**UGGT1 – UDP-glucose glycoprotein glucosyltransferase 1, Bos taurus [E1B9R3]**

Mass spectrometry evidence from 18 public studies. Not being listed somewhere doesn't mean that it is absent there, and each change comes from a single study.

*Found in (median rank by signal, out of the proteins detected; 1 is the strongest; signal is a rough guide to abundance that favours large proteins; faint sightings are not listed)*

- arcuate nucleus; no. 270 of 4300 (1 study)
- peripheral blood lymphocytes; no. 200 of 1900 (1 study)
- kidney; no. 480 of 5200 (1 study)
- testis; no. 540 of 4400 (1 study)
- MDBK cells; no. 530 of 3100 (1 study)
- MDBK cells (Bos taurus with Caprine alphaherpesvirus 1); no. 540 of 3100 (1 study)
- granulosa cells; no. 620 of 4100 (1 study)
- anterior pituitary; no. 640 of 3800 (1 study)
- rumen epithelium; no. 580 of 3000 (1 study)
- corpus luteum; no. 440 of 1700 (1 study)
- submandibular gland; no. 710 of 3100 (1 study)
- cumulus cells; no. 640 of 2100 (1 study)
- blastocyst; no. 660 of 2200 (2 studies, 390 to 930)
- 4-6 cell embryo; no. 630 of 1600 (1 study)
- milk somatic cells; no. 700 of 1500 (1 study)
- myoblasts; no. 1400 of 4800 (1 study)
- 8-12 cell embryo; no. 810 of 1600 (1 study)
- embryo; no. 860 of 1700 (1 study)
- endometrial epithelial cells; no. 1100 of 1700 (1 study)

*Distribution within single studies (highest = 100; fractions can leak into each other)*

- blastocyst 100, 4-6 cell embryo 46, 8-12 cell embryo 33

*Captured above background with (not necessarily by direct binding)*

- immunoprecipitates from bovine testis; anti-alpha4s pull-down vs OX8 control antibody pull-down: 5.5× (n=4)